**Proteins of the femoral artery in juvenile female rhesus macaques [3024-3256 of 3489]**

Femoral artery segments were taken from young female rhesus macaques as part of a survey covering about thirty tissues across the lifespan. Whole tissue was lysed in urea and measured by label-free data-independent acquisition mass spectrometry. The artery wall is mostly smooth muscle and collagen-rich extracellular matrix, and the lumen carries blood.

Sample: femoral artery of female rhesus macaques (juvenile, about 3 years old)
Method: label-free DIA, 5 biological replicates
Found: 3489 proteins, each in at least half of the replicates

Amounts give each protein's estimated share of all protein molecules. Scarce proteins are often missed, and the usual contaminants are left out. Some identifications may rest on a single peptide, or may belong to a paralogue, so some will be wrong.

A0A1D5Q4C8: 2.8 ppm; PSMB8 (Proteasome subunit beta): 2.8 ppm; A0A1D5QWG2: 2.8 ppm; TUBB1 (Tubulin beta chain): 2.8 ppm; A0A1D5Q0A6: 2.8 ppm; GHITM (Growth hormone-inducible transmembrane protein): 2.8 ppm; RANBP3 (Ran-binding protein 3): 2.8 ppm; ARPIN (Arpin): 2.8 ppm; TRAPPC6B (Trafficking protein particle complex subunit 6B): 2.7 ppm; F13B (Coagulation factor XIII B chain): 2.7 ppm; FHIP2B (FHF complex subunit HOOK interacting protein 2B): 2.7 ppm; NCLN (Nicalin): 2.7 ppm; STYXL1 (Serine/threonine/tyrosine interacting like 1): 2.7 ppm; DYNLT1 (Dynein light chain Tctex-type 1): 2.7 ppm; MPP7 (MAGUK p55 subfamily member 7): 2.7 ppm.
NISCH (Nischarin): 2.7 ppm; NUP93 (Nuclear pore complex protein Nup93): 2.7 ppm; A0A1D5R9R3: 2.7 ppm; SLC27A4 (Arachidonate--CoA ligase): 2.7 ppm; A0A1D5QUA2: 2.7 ppm; RIT1 (small monomeric GTPase): 2.7 ppm; DDX46 (Probable ATP-dependent RNA helicase DDX46): 2.7 ppm; F7HQM6: 2.7 ppm; A0A1D5R2Y0: 2.7 ppm; SF3B1 (Splicing factor 3B subunit 1): 2.7 ppm; RGS6 (Regulator of G protein signaling 6): 2.7 ppm; F6Z7B1: 2.7 ppm; A0A1D5QFM9: 2.7 ppm; HNRNPLL (Heteroous nuclear ribonucleoprotein L like): 2.7 ppm; RAD50 (DNA repair protein RAD50): 2.7 ppm.
COMMD5 (COMM domain-containing protein 5): 2.7 ppm; PKN1 (Serine/threonine-protein kinase N1): 2.7 ppm; A0A1D5R4I9: 2.6 ppm; BICD2 (BICD cargo adaptor 2): 2.6 ppm; A0A1D5RBG8: 2.6 ppm; ACBD3 (Golgi resident protein GCP60): 2.6 ppm; SCAMP3 (Secretory carrier-associated membrane protein): 2.6 ppm; GLYR1 (Cytokine-like nuclear factor N-PAC): 2.6 ppm; F6PZZ0: 2.6 ppm; TFPI (Tissue factor pathway inhibitor): 2.6 ppm; F7FQQ0: 2.6 ppm; A0A1D5RDD4: 2.6 ppm; TRAPPC12 (Trafficking protein particle complex subunit 12): 2.6 ppm; ERBIN (Erbb2 interacting protein): 2.6 ppm; RANGAP1 (Ran GTPase-activating protein 1): 2.6 ppm.
EGK_05478 (Lysyl oxidase homolog): 2.6 ppm; PTGES2 (Prostaglandin E synthase 2): 2.6 ppm; TGFB2 (Transforming growth factor beta): 2.6 ppm; THUMPD1 (THUMP domain-containing protein 1): 2.6 ppm; ABAT (4-aminobutyrate aminotransferase): 2.6 ppm; A0A1D5QLF3: 2.6 ppm; SMARCC2 (SWI/SNF related, matrix associated, actin dependent regulator of chromatin subfamily c member 2): 2.6 ppm; ABCC9 (ATP binding cassette subfamily C member 9): 2.6 ppm; RPTOR (Regulatory-associated protein of mTOR): 2.6 ppm; ASAP2 (ArfGAP with SH3 domain, ankyrin repeat and PH domain 2): 2.6 ppm; DFFA (DNA fragmentation factor subunit alpha): 2.6 ppm; STX4 (Syntaxin-4): 2.6 ppm; PITRM1 (Presequence protease, mitochondrial): 2.6 ppm; A0A1D5Q8F9 (Zinc finger Ran-binding domain-containing protein 2): 2.6 ppm; TRAPPC5 (Trafficking protein particle complex subunit 5): 2.6 ppm.
MRPS17 (Small ribosomal subunit protein uS17m): 2.5 ppm; TXN2 (Thioredoxin, mitochondrial): 2.5 ppm; PPP1R13L (Protein phosphatase 1 regulatory subunit 13 like): 2.5 ppm; IQGAP2 (IQ motif containing GTPase activating protein 2): 2.5 ppm; MASP1 (Mannan-binding lectin serine protease 1): 2.5 ppm; EGK_02151 (ATP-binding cassette sub-family B member 10, mitochondrial): 2.5 ppm; F6R5H2: 2.5 ppm; RPA3 (Replication protein A 14 kDa subunit): 2.5 ppm; F6WI08: 2.5 ppm; KIF13A (Kinesin family member 13A): 2.5 ppm; STAB1 (Stabilin-1): 2.5 ppm; A0A1D5REJ5: 2.5 ppm; PRKAB2 (5'-AMP-activated protein kinase subunit beta-2): 2.5 ppm; A0A1D5Q145: 2.5 ppm; DMAC2L (ATP synthase subunit s, mitochondrial): 2.5 ppm.
A0A1D5RL27: 2.5 ppm; NUP205 (Nucleoporin 205): 2.5 ppm; RAI14 (Retinoic acid induced 14): 2.5 ppm; FILIP1 (Filamin A interacting protein 1): 2.5 ppm; EGK_11301 (N-alpha-acetyltransferase 50): 2.5 ppm; FAM114A2 (Family with sequence similarity 114 member A2): 2.5 ppm; SLFN5 (Schlafen family member 5): 2.5 ppm; F6QCX2: 2.5 ppm; ARHGAP18 (Rho GTPase-activating protein 18): 2.4 ppm; LSM12 (LSM12 homolog): 2.4 ppm; CAMKK2 (calcium/calmodulin-dependent protein kinase): 2.4 ppm; MTA2 (Metastasis associated 1 family member 2): 2.4 ppm; A0A1D5R143: 2.4 ppm; F7E3D3: 2.4 ppm; A0A1D5QVR9: 2.4 ppm.
ARHGEF10L (Rho guanine nucleotide exchange factor 10-like protein): 2.4 ppm; PROC (Vitamin K-dependent protein C): 2.4 ppm; F6UG50: 2.4 ppm; A5HBA4 (Tryptase): 2.4 ppm; CHD4 (Chromodomain-helicase-DNA-binding protein 4): 2.4 ppm; EGK_05469 (Mannosyl-oligosaccharide glucosidase): 2.4 ppm; CLASP2 (CLIP-associating protein 1): 2.4 ppm; ELP1 (Elongator complex protein 1): 2.4 ppm; F7H5B5: 2.4 ppm; ACSS2 (Acetyl-coenzyme A synthetase, cytoplasmic): 2.4 ppm; A0A1D5R5X7: 2.4 ppm; A0A1D5Q2H6: 2.4 ppm; A0A1D5QEC3: 2.4 ppm; A0A1D5Q5Y3: 2.4 ppm; A0A1D5QRP8: 2.4 ppm.
ATG5 (Autophagy protein 5): 2.4 ppm; A0A1D5QN08: 2.4 ppm; F1D887 (Anti-quaternary epitope monoclonal antibody heavy chain): 2.4 ppm; RING1 (E3 ubiquitin-protein ligase RING1): 2.4 ppm; VKORC1L1 (vitamin-K-epoxide reductase (warfarin-sensitive)): 2.4 ppm; F7H0J5: 2.4 ppm; MMRN2 (Multimerin-2): 2.4 ppm; CCDC8 (Coiled-coil domain containing 8): 2.3 ppm; A0A1D5Q4Y0: 2.3 ppm; A0A1D5Q938: 2.3 ppm; SMC3 (Structural maintenance of chromosomes protein): 2.3 ppm; AKAP1 (A-kinase anchor protein 1, mitochondrial): 2.3 ppm; VSIG4 (V-set and immunoglobulin domain containing 4): 2.3 ppm; NAAA (N-acylethanolamine-hydrolyzing acid amidase): 2.3 ppm; CSNK1E (non-specific serine/threonine protein kinase): 2.3 ppm.
RNF181 (E3 ubiquitin-protein ligase RNF181): 2.3 ppm; EGK_14415 (ATPase WRNIP1): 2.3 ppm; PPP1R9B (Protein phosphatase 1 regulatory subunit 9B): 2.3 ppm; INPP5F (Inositol polyphosphate-5-phosphatase F): 2.3 ppm; F6RJP2: 2.3 ppm; TMED1 (Transmembrane p24 trafficking protein 1): 2.3 ppm; CAMK1 (calcium/calmodulin-dependent protein kinase): 2.3 ppm; EGK_18995 (Armadillo repeat-containing protein 1): 2.3 ppm; ACSS3 (Acyl-CoA synthetase short-chain family member 3, mitochondrial): 2.3 ppm; NGLY1 (Peptide-N(4)-(N-acetyl-beta-glucosaminyl)asparagine amidase): 2.3 ppm; A0A1D5R7T5: 2.3 ppm; TAOK1 (non-specific serine/threonine protein kinase): 2.3 ppm; WDR48 (WD repeat-containing protein 48): 2.3 ppm; RNF213 (E3 ubiquitin-protein ligase RNF213): 2.3 ppm; A0A1D5Q492: 2.3 ppm.
F7H4K6: 2.3 ppm; ITGA9 (Integrin alpha-9): 2.3 ppm; UBFD1 (Ubiquitin domain-containing protein UBFD1): 2.3 ppm; ACIN1 (Apoptotic chromatin condensation inducer in the nucleus): 2.2 ppm; PEX5 (Peroxisomal targeting signal 1 receptor): 2.2 ppm; TFCP2 (Transcription factor CP2): 2.2 ppm; OGA (Protein O-GlcNAcase): 2.2 ppm; PCDH1 (Protocadherin 1): 2.2 ppm; CUL4B (Cullin-4B): 2.2 ppm; CHI3L1 (Chitinase-3-like protein 1): 2.2 ppm; NEU1 (Sialidase-1): 2.2 ppm; F6WHG3: 2.2 ppm; A0A1D5QCF9: 2.2 ppm; GALNT2 (Polypeptide N-acetylgalactosaminyltransferase): 2.2 ppm; EGK_08824 (Phosphoinositide phospholipase C): 2.2 ppm.
A0A1D5QMP9: 2.2 ppm; PKN2 (Serine/threonine-protein kinase N2): 2.2 ppm; TUBGCP2 (Gamma-tubulin complex component): 2.2 ppm; MRPL39 (Large ribosomal subunit protein mL39): 2.2 ppm; EGK_06290 (RRM domain-containing protein): 2.2 ppm; DUOX1 (NAD(P)H oxidase (H2O2-forming)): 2.2 ppm; F7ESS2: 2.2 ppm; KALRN (Kalirin): 2.2 ppm; PYGL (Alpha-1,4 glucan phosphorylase): 2.2 ppm; CCN1 (CCN family member 1): 2.2 ppm; ZFYVE21 (Zinc finger FYVE-type containing 21): 2.2 ppm; EGK_10338 (Cytokine receptor-like factor 1): 2.2 ppm; ADARB1 (Adenosine deaminase RNA specific B1): 2.2 ppm; Q9GLR2 (Demidefensin-3): 2.1 ppm; ALG5 (Dolichyl-phosphate beta-glucosyltransferase): 2.1 ppm.
EGK_11226 (Oxygen-dependent coproporphyrinogen-III oxidase, mitochondrial): 2.1 ppm; A0A1D5Q197: 2.1 ppm; CHERP (Calcium homeostasis endoplasmic reticulum protein): 2.1 ppm; FBXL20 (F-box/LRR-repeat protein 2): 2.1 ppm; F7AS65: 2.1 ppm; NFKB1 (Nuclear factor NF-kappa-B p105 subunit): 2.1 ppm; DDHD2 (DDHD domain containing 2): 2.1 ppm; RELCH (RAB11-binding protein RELCH): 2.1 ppm; CLPP (ATP-dependent Clp protease proteolytic subunit): 2.1 ppm; OAS3 (2'-5'-oligoadenylate synthase 3): 2.1 ppm; F7G9T2: 2.1 ppm; A0A1D5QQ67: 2.1 ppm; GAA (Lysosomal alpha-glucosidase): 2.1 ppm; SKIC2 (Superkiller complex protein 2): 2.1 ppm; AGO1 (Protein argonaute-1): 2.1 ppm.
PHLDB2 (Pleckstrin homology like domain family B member 2): 2.1 ppm; NELFCD (Negative elongation factor complex member C/D): 2.1 ppm; PRPS2 (Ribose-phosphate pyrophosphokinase 2): 2.1 ppm; TNNC1 (Troponin C, slow skeletal and cardiac muscles): 2.1 ppm; ARMC9 (LisH domain-containing protein ARMC9): 2.1 ppm; YY1 (YY1 transcription factor): 2.1 ppm; TNFAIP2 (Tumor necrosis factor alpha-induced protein 2): 2 ppm; TMLHE (Trimethyllysine dioxygenase, mitochondrial): 2 ppm; LYNX1 (Ly-6/neurotoxin-like protein 1): 2 ppm; ACTL6A (Actin-like protein 6A): 2 ppm; ABCB7 (Iron-sulfur clusters transporter ABCB7, mitochondrial): 2 ppm; HBS1L (HBS1-like protein): 2 ppm; NAGA (Alpha-galactosidase): 2 ppm; TIAL1 (TIA1 cytotoxic granule associated RNA binding protein like 1): 2 ppm; RANBP2 (E3 SUMO-protein ligase RanBP2): 2 ppm.
F7CDQ0: 2 ppm; A0A1D5Q911: 2 ppm; SERPINE2 (Glia-derived nexin): 2 ppm; THADA (tRNA (32-2'-O)-methyltransferase regulator THADA): 2 ppm; A0A1D5Q143: 2 ppm; ARHGEF12 (Rho guanine nucleotide exchange factor 12): 2 ppm; NFIA (Nuclear factor 1): 2 ppm; LOC714226 (Uncharacterized protein): 2 ppm; A0A1D5R1Y1: 2 ppm; SLC33A1 (Acetyl-coenzyme A transporter 1): 2 ppm; MLYCD (Malonyl-CoA decarboxylase, mitochondrial): 2 ppm; HEXD (Hexosaminidase D): 1.9 ppm; F7FF32: 1.9 ppm; ANTXR1 (Anthrax toxin receptor 1): 1.9 ppm; MICAL3 (F-actin monooxygenase): 1.9 ppm.
SGSM2 (Small G protein signaling modulator 2): 1.9 ppm; SMARCA5 (SWI/SNF related, matrix associated, actin dependent regulator of chromatin, subfamily a, member 5): 1.9 ppm; A0A1D5QV37: 1.9 ppm; A0A1D5Q7G4: 1.9 ppm; F6ZV06: 1.9 ppm; A0A1D5QPD7: 1.9 ppm; NUDT9 (ADP-ribose pyrophosphatase, mitochondrial): 1.9 ppm; EGK_12111 (Phosphoinositide 3-kinase regulatory subunit 4): 1.9 ppm; CHID1 (Chitinase domain-containing protein 1): 1.9 ppm; MON2 (Protein MON2 homolog): 1.9 ppm; UEVLD (UEV and lactate/malate dehyrogenase domains): 1.9 ppm; G7NEN3: 1.9 ppm; F7EZU2: 1.9 ppm; A0A1D5QW30: 1.9 ppm; EGK_03208 (Ethanolamine kinase): 1.9 ppm.
EGK_15403 (Golgi-associated PDZ and coiled-coil motif-containing protein): 1.9 ppm; SNAP29 (Synaptosomal-associated protein 29): 1.9 ppm; ACP6 (Lysophosphatidic acid phosphatase type 6): 1.9 ppm; ARFGEF2 (ADP ribosylation factor guanine nucleotide exchange factor 2): 1.9 ppm; HDHD3 (Haloacid dehalogenase-like hydrolase domain-containing protein 3): 1.9 ppm; F7GKC7: 1.9 ppm; PCDH7 (Protocadherin 7): 1.9 ppm; EGK_18289 (Protein farnesyltransferase subunit beta): 1.9 ppm.